Title: CAR 5:1;DC

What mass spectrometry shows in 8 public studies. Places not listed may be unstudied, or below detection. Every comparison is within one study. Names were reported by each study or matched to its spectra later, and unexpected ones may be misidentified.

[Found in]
blood serum (Homo sapiens) — 2 studies
urine (Homo sapiens) — 1 study
induced pluripotent stem cells (Homo sapiens) — 1 study
pluripotent stem cells (Homo sapiens) — 1 study
definitive endoderm (Homo sapiens) — 1 study
anterior foregut endoderm (Homo sapiens) — 1 study
lung progenitor cells (Homo sapiens) — 1 study
blood plasma (Homo sapiens) — 1 study
blood serum (Mus musculus) — 1 study
blood serum (Oncorhynchus mykiss) — 1 study
blood serum (Rattus norvegicus) — 1 study